At3g44330 Nicalin in Arabidopsis thaliana [AT3G44330]

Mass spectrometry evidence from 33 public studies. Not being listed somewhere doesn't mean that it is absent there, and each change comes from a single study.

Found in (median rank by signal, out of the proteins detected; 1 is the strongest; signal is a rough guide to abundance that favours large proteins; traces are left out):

- root — no. 600 of 6600 (5 studies, 330 to 1300)
- cell suspension culture — no. 870 of 4800 (1 study)
- cultured cells — no. 1000 of 3500 (3 studies, 890 to 1500)
- leaf epidermis — no. 1100 of 3700 (1 study)
- leaf epidermis (Arabidopsis thaliana with Fusarium graminearum) — no. 1100 of 3600 (1 study)
- seedling — no. 1300 of 4300 (11 studies, middle half 940 to 1700)
- shoot — no. 1400 of 4800 (4 studies, 270 to 1700)
- rosette — no. 1500 of 4600 (2 studies, 1300 to 1600)
- whole plant — no. 1700 of 4500 (4 studies, 1000 to 2500)
- leaf — no. 1600 of 3400 (4 studies, 1300 to 2500)
- dry seed — no. 1500 of 2800 (1 study)
- seedling (Arabidopsis thaliana with Actinacidiphila cocklensis) — no. 1500 of 2400 (1 study)

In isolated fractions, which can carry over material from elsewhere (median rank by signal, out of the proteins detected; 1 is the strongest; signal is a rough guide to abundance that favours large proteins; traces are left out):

- root, plasma membrane — no. 400 of 4800 (1 study)

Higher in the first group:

- 150 mM NaCl for 2 days vs untreated, in Col-0 — seedlings of Arabidopsis thaliana Col-0 — 1.5-fold (n=3)

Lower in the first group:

- nitrogen starvation vs control with nitrogen, in atg7 knockout — Arabidopsis thaliana plants — 2.1-fold (n=4)